# LOC100362738 (Pyruvate kinase), Rattus norvegicus

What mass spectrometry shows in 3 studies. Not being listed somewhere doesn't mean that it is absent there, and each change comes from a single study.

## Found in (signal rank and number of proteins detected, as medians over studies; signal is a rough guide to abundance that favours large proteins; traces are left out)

- PC12 cells [#7 of 3600 (1 study)]
- NR8383 cells [#51 of 6000 (1 study)]
- heart primordium [#650 of 7200 (1 study)]
- primitive heart tube [#780 of 7100 (1 study)]